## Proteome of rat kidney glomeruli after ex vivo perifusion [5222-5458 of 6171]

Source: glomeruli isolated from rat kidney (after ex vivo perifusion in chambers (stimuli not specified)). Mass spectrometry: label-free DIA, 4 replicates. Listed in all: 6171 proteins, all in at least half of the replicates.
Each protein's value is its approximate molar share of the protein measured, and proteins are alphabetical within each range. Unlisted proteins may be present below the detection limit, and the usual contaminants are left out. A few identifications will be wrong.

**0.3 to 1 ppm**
Abhd10 (Palmitoyl-protein thioesterase ABHD10, mitochondrial) [Q5I0K5]; Acaca (Acetyl-CoA carboxylase 1) [P11497]; Adamts1 (A disintegrin and metalloproteinase with thrombospondin motifs 1) [Q9WUQ1]; Adcy9 (adenylate cyclase) [M0R5U4]; Aifm2 (Ferroptosis suppressor protein 1) [D4AA14]; Akap10 (A-kinase anchoring protein 10) [A0A8I6ABZ8]; Akap13 (A-kinase anchor protein 13) [F1M3G7]; Akap9 (A-kinase anchoring protein 9) [A0A0G2K548]; Ankle2 (Ankyrin repeat and LEM domain-containing protein 2) [Q7TP65]; Ankrd17 (Ankyrin repeat domain 17) [A0A8I6AAR9]; Apba1 (Amyloid-beta A4 precursor protein-binding family A member 1) [O35430]; Apob (Apolipoprotein B-100) [Q7TMA5]; Arfgef3 (ARFGEF family member 3) [A0A8I5ZMK5]; Arhgap22 (Rho GTPase activating protein 22) [A0A8I6APD0]; Armt1 (Damage-control phosphatase ARMT1) [Q6AYT5]; Ash1l (ASH1 like histone lysine methyltransferase) [A0A8I6A1E5]; Ash2l (ASH2 like histone lysine methyltransferase complex subunit) [D3ZTV7]; Atg2a (Autophagy related 2A) [D3ZT64]; Axl (receptor protein-tyrosine kinase) [A0A0G2K2H0]; Bltp3b (Bridge-like lipid transfer protein family member 3B) [M0R8V0]; Bms1 (BMS1 ribosome biogenesis factor) [A0A096MJ94]; Bnip3 (BCL2 interacting protein 3) [Q9ET45]; Bod1l1 (Biorientation of chromosomes in cell division 1-like 1) [M0RC54]; Bop1 (Ribosome biogenesis protein BOP1) [Q562C2]; C10h17orf75 (Similar to Protein Njmu-R1) [D3ZEJ9]; Cab39l (Calcium binding protein 39-like) [Q5XIJ7]; Casp7 (Caspase 7) [A0A8I5ZQU7].
Casp8 (Caspase-8) [Q9JHX4]; Ccdc28a (Coiled-coil domain containing 28A) [A0A8I6AU21]; Ccdc86 (Coiled-coil domain-containing protein 86) [Q5XIB5]; Ccnk (Cyclin K) [A0A8I6B4N3]; Cdc42bpg (non-specific serine/threonine protein kinase) [D3Z837]; Cdk12 (Cyclin-dependent kinase 12) [Q3MJK5]; Cdk18 (Cyclin-dependent kinase 18) [O35832]; Celsr2 (Cadherin EGF LAG seven-pass G-type receptor 2) [Q9QYP2]; Cep170 (Centrosomal protein 170) [D3ZET9]; Cep170b (Centrosomal protein 170B) [D4A1G8]; Chrm3 (Muscarinic acetylcholine receptor M3) [P08483]; Ciz1 (CDKN1A interacting zinc finger protein 1) [F1LV60]; Clcnka (Chloride channel protein ClC-Ka) [Q06393]; Clec2l (C-type lectin domain family 2 member L) [Q0ZCA7]; Cnot7 (CCR4-NOT transcription complex subunit 7) [A6JPV7]; Cog8 (Conserved oligomeric Golgi complex subunit 8) [A6IYY7]; Coil (Coilin) [E9PTJ1]; Colec12 (Collectin-12) [Q4V885]; Cox11 (Cytochrome c oxidase copper chaperone COX11) [D3ZNJ0]; Cracr2b (EF-hand calcium-binding domain-containing protein 4A) [B0BNK9]; Ctc1 (CST complex subunit CTC1) [D4A261]; Ctps1 (CTP synthase) [F7F0L0]; Ddx24 (ATP-dependent RNA helicase) [A0A8I6AFW4]; Dgkh (Diacylglycerol kinase) [D3ZSZ6]; Dhx38 (RNA helicase) [D4A321]; Dipk2a (Ab2-095) [Q7TP59]; Dnase1l3 (Deoxyribonuclease gamma) [O89107].
Dnmt1 (DNA (cytosine-5)-methyltransferase 1) [Q9Z330]; Dock10 (Dedicator of cytokinesis 10) [A0A8I6G204]; Dohh (Deoxyhypusine hydroxylase) [Q5PPJ4]; Dram2 (DNA damage-regulated autophagy modulator protein 2) [Q5BK09]; Dstyk (Dual serine/threonine and tyrosine protein kinase) [Q6XUX2]; Efhd1 (EF-hand domain family, member D1) [D4A9T5]; Egflam (Pikachurin) [B4F785]; Elmo1 (Engulfment and cell motility 1) [D3ZY46]; Eppk1 (Epiplakin 1) [A0A8I6AHY5]; Erbb3 (Receptor tyrosine-protein kinase erbB-3) [Q62799]; Ercc4 (ERCC excision repair 4, endonuclease catalytic subunit) [D3ZT95]; Erf (Ets2 repressor factor) [D3ZJW0]; Exosc2 (Exosome component 2) [D3ZBP3]; Fam219a (Family with sequence similarity 219, member A) [D4AAI7]; Fbxo11 (F-box only protein 11) [Q7TSL3]; Fbxw11 (F-box and WD repeat domain containing 11) [A0A8I6GIW9]; Fez2 (Fasciculation and elongation protein zeta-2) [P97578]; Fhip2a (FHF complex subunit HOOK interacting protein 2A) [D4A3I5]; Fmnl1 (Formin-like 1) [A0A0G2JYU6]; Fras1 (Fraser extracellular matrix complex subunit 1) [A0A8I6AIZ0]; Gamt (Guanidinoacetate N-methyltransferase) [P10868]; Gas2l1 (Growth arrest-specific 2 like 1) [D3ZR69]; Gas6 (Growth arrest-specific protein 6) [Q63772]; Gimap9 (GIMAP9) [Q3ZAV4]; Gkap1 (G kinase-anchoring protein 1) [Q5XIG5]; Glce (heparosan-N-sulfate-glucuronate 5-epimerase) [D3ZIK0]; Golga1 (Golgin A1) [D4A6K4].
Gpatch8 (G patch domain containing 8) [A0A8I6G8E6]; Gtf2f1 (General transcription factor IIF subunit 1) [Q6AY96]; Habp4 (Intracellular hyaluronan-binding protein 4) [A1L1K8]; Hdac3 (Histone deacetylase 3) [Q6P6W3]; Heatr1 (HEAT repeat-containing protein 1) [M0R3U0]; Heatr5a (HEAT repeat containing 5A) [A0A8I6AF96]; Inhca (Inhibitor of carbonic anhydrase) [A0A8I6AEF9]; Inppl1 (Phosphatidylinositol 3,4,5-trisphosphate 5-phosphatase 2) [Q9WVR3]; Ints1 (Integrator complex subunit 1) [F1M8D7]; Ints11 (Integrator complex subunit 11) [Q3MHC2]; Ints13 (Integrator complex subunit 13) [D4A6N9]; Ints3 (Integrator complex subunit 3) [D3ZUT9]; Ints6l (Integrator complex subunit 6 like) [M0RC48]; Ints9 (Integrator complex subunit 9) [F1M365]; Kcnab2 (Voltage-gated potassium channel subunit beta-2) [P62483]; Kdm3b (Lysine-specific demethylase) [A0A8I5ZXX2]; Kti12 (Protein KTI12 homolog) [Q5I0L7]; Lamc3 (Laminin subunit gamma 3) [A0A0G2K023]; Larp4b (La ribonucleoprotein 4B) [D3ZF45]; Lect2 (Leukocyte cell-derived chemotaxin 2) [D4A526]; Ltn1 (E3 ubiquitin-protein ligase listerin) [F1M9Q3]; Man2a2 (Alpha-mannosidase) [A0A0G2JWG1]; Map3k11 (Mitogen-activated protein kinase kinase kinase 11) [Q66HA1]; Mcrip2 (MAPK regulated co-repressor interacting protein 2) [A0A8I6A8M7]; Med17 (Mediator of RNA polymerase II transcription subunit 17) [D4ABU0]; Mgrn1 (E3 ubiquitin-protein ligase MGRN1) [Q5XIQ4]; Micall2 (MICAL-like protein 2) [D3ZEN0].
Mier1 (Mesoderm induction early response protein 1) [A0A8I5ZWG7]; Mindy3 (Ubiquitin carboxyl-terminal hydrolase MINDY) [D3Z916]; Mphosph6 (M phase phosphoprotein 6) [M0RDX0]; Mrpl33 (Large ribosomal subunit protein bL33m) [A0A0G2K791]; Msh2 (DNA mismatch repair protein Msh2) [P54275]; Mt-co1 (Cytochrome c oxidase subunit 1) [P05503]; Mtus1 (Microtubule-associated tumor suppressor 1 homolog) [Q6IMY1]; Mvd (Diphosphomevalonate decarboxylase) [Q62967]; Mx1 (Interferon-induced GTP-binding protein Mx1) [P18588]; Myo10 (Unconventional myosin-X) [D3ZJP6]; Myorg (Myogenesis regulating glycosidase) [D4AE63]; Myzap (Myocardial zonula adherens protein) [Q5EB94]; Nat10 (RNA cytidine acetyltransferase) [G3V752]; Nbea (Neurobeachin) [A0A8I6AP41]; Ncor1 (Nuclear receptor corepressor 1) [Q9WUB5]; Nf1 (Neurofibromin) [P97526]; Nkrf (NFKB repressing factor) [A0A0U1RRZ3]; Nmrk1 (Nicotinamide riboside kinase 1) [Q6AY91]; Nr2c2 (Nuclear receptor subfamily 2 group C member 2) [P55094]; Nudcd1 (NudC domain-containing protein 1) [B5DFD1]; Otud7b (ubiquitinyl hydrolase 1) [A0A0G2K5N0]; Pag1 (Phosphoprotein associated with glycosphingolipid-enriched microdomains 1) [Q9JM80]; Pax8 (Paired box protein Pax-8) [P51974]; Pdzd8 (PDZ domain containing 8) [D3ZXY2]; Peak1 (Pseudopodium-enriched atypical kinase 1) [D4A563]; Pfkfb2 (6-phosphofructo-2-kinase/fructose-2,6-bisphosphatase 2) [Q9JJH5]; Phf8 (PHD finger protein 8) [D4AD31].
Phip (Pleckstrin homology domain interacting protein) [F1M3B3]; Phyhd1 (Phytanoyl-CoA dioxygenase domain-containing protein 1) [Q5BJP9]; Pigo (GPI ethanolamine phosphate transferase 3) [A0A8I6ABT3]; Pigr (Polymeric immunoglobulin receptor) [P15083]; Pikfyve (1-phosphatidylinositol-3-phosphate 5-kinase) [D3ZYT8]; Pkp1 (Plakophilin 1) [D3ZY51]; Pkp3 (Plakophilin 3) [A0A8I5YBE4]; Plekha2 (Pleckstrin homology domain containing A2) [A0A8I5ZTX1]; Plekhg1 (Pleckstrin homology and RhoGEF domain containing G1) [D4AE81]; Plekho1 (Pleckstrin homology domain-containing family O member 1) [Q5BJM5]; Pnisr (PNN interacting serine and arginine rich protein) [F1MAQ8]; Pno1 (RNA-binding protein PNO1) [Q6VBQ8]; Poglut2 (Protein O-glucosyltransferase 2) [B5DFA5]; Pold1 (DNA polymerase delta catalytic subunit) [O54747]; Pomk (Protein O-mannose kinase) [Q4V8A9]; Ppan (Peter pan homolog) [Q5FVQ2]; Ppp2r1b (Serine/threonine-protein phosphatase 2A 65 kDa regulatory subunit A beta isoform) [Q4QQT4]; Ppp6r2 (Protein phosphatase 6, regulatory subunit 2) [A0A0G2JV49]; Ppt2 (Lysosomal thioesterase PPT2) [O70489]; Prex2 (Phosphatidylinositol-3,4,5-trisphosphate-dependent Rac exchange factor 2) [A0A0G2KA11]; Prpf18 (Pre-mRNA-splicing factor 18) [Q9JKB8]; Pten (Phosphatidylinositol 3,4,5-trisphosphate 3-phosphatase and dual-specificity protein phosphatase PTEN) [O54857]; R3hdm1 (R3H domain containing 1) [F1LNT3]; Rab3il1 (Guanine nucleotide exchange factor for Rab-3A) [Q99NH3]; Ralbp1 (RalA-binding protein 1) [Q62796]; Rbm27 (RNA binding motif protein 27) [A0A8I5ZS16]; Rbm28 (RNA binding motif protein 28) [D4A5K7].
Rbm33 (RNA binding motif protein 33) [D3ZTA8]; Rcor1 (REST corepressor 1) [M0R3J8]; Rcor3 (REST corepressor 3) [B5DFE7]; Retn (Resistin) [Q8K4J7]; Rhbdf2 (Inactive rhomboid protein) [F1LWZ3]; Rilpl2 (RILP-like protein 2) [Q6AYA0]; Rnaseh2c (Ribonuclease H2, subunit C) [D4A434]; Rngtt (mRNA-capping enzyme) [D3ZH30]; Rpap3 (RNA polymerase II-associated protein 3) [Q68FQ7]; Rprd2 (Regulation of nuclear pre-mRNA domain containing 2) [A0A8I6AHR3]; Rrs1 (Ribosome biogenesis regulatory protein homolog) [A1A5P2]; Rxylt1 (Ribitol xylosyltransferase 1) [F7EM09]; Sash1 (SAM and SH3 domain containing 1) [A0A8I6GLI1]; Sbno1 (Protein strawberry notch homolog 1) [Q5BJL5]; Scaf1 (Splicing factor, arginine/serine-rich 19) [Q63624]; Scaf8 (SR-related and CTD-associated factor 8) [Q63623]; Septin6 (Septin) [B5DFG5]; Sh3d19 (SH3 domain containing 19) [A0A8I6A086]; Sh3pxd2a (SH3 and PX domains 2A) [A0A8I6G2U9]; Slc22a13 (Solute carrier family 22 member 13) [B2GV36]; Slc25a19 (Mitochondrial thiamine pyrophosphate carrier) [Q6AYL0]; Slc30a6 (Solute carrier family 30 member 6) [A0A8J8YBF1]; Slc8a2 (Sodium/calcium exchanger 2) [P48768]; Slco4c1 (Solute carrier organic anion transporter family member 4C1) [Q71MB6]; Smg8 (Nonsense-mediated mRNA decay factor SMG8) [D3ZQ80]; Smpd1 (Sphingomyelin phosphodiesterase) [F7ETC0]; Smyd3 ([histone H3]-lysine(4) N-trimethyltransferase) [Q4V8B9].
Snx30 (Sorting nexin-30) [A0A0G2JUF2]; Sowahb (Sosondowah ankyrin repeat domain family member B) [D4A4Q1]; Sowahc (Sosondowah ankyrin repeat domain family member C) [A0A8I5ZZT6]; Spast (Spastin) [B2RYN7]; Spats2 (Spermatogenesis associated, serine-rich 2) [F1LX68]; Spats2l (SPATS2-like protein) [Q5U2T3]; Srr (Serine racemase) [Q76EQ0]; Stard5 (StAR-related lipid transfer domain containing 5) [D3ZN38]; Suds3 (SDS3 homolog, SIN3A corepressor complex component) [M0RBT5]; Taf6 (Transcription initiation factor TFIID subunit 6) [Q63801]; Taf9b (Transcription initiation factor TFIID subunit 9B) [Q62880]; Taok3 (Serine/threonine-protein kinase TAO3) [Q53UA7]; Tbc1d23 (TBC1 domain family member 23) [D4AAH9]; Tcirg1 (V-type proton ATPase subunit a) [A0A8I5ZND3]; Tdrd7 (Tudor domain-containing protein 7) [Q9R1R4]; Thnsl1 (Threonine synthase-like 1) [E9PTK4]; Thsd4 (Thrombospondin type 1 domain containing 4) [A0A8I6AN95]; Tmem231 (Transmembrane protein 231) [Q5FVM1]; Tmem236 (Transmembrane protein 236) [D4A3Y5]; Tprn (Taperin) [Q5XHX2]; Tradd (Tumor necrosis factor receptor type 1-associated DEATH domain protein) [D3ZZC5]; Trim26 (Tripartite motif-containing protein 26) [P62603]; Trrap (Transformation/transcription domain-associated protein) [A0A8I6GLC1]; Tsc2 (Tuberin) [P49816]; Tspan14 (Tetraspanin) [D4A0Z1]; Ttc8 (Tetratricopeptide repeat domain 8) [B1WBT5]; Twnk (Twinkle mtDNA helicase) [D3ZA68].
Ubqln4 (Ubiquilin 4) [D4A3P1]; Unc119b (Unc-119 lipid binding chaperone B) [A0A0G2K351]; Urod (Uroporphyrinogen decarboxylase) [P32362]; Utp15 (U3 small nucleolar RNA-associated protein 15 homolog) [A2RRU3]; Utp18 (UTP18 small subunit processome component) [A0A8I5ZPJ9]; Vezf1 (Vascular endothelial zinc finger 1) [A0A8I5ZLS0]; Wapl (WAPL cohesin release factor) [D4ADT3]; Wdr3 (WD repeat domain 3) [D4A106]; Wipf2 (WAS/WASL interacting protein family, member 2) [A0A8I6AJB8]; Wwc2 (WW and C2 domain containing 2) [D4AEJ5]; Ypel5 (Protein yippee-like) [D4A4Q3]; Zdhhc21 (Palmitoyltransferase) [A6J842]; Zeb1 (Zinc finger E-box-binding homeobox 1) [Q62947]; Zfand2b (AN1-type zinc finger protein 2B) [Q4KLG9]; Zfp37 (Zinc finger protein 37) [O88553]; Zfp512b (Zinc finger protein 512B) [A0A8I6AJD9]; Zfp592 (Zinc finger protein 592) [D3ZJG8]; Zg16 (Zymogen granule membrane protein 16) [Q8CJD3]; Znfx1 (Zinc finger, NFX1-type containing 1) [F1LMA9]; Zswim8 (Zinc finger, SWIM-type containing 8) [A0A8I6B124]; Zzef1 (Zinc finger ZZ-type and EF-hand domain containing 1) [D3ZG78].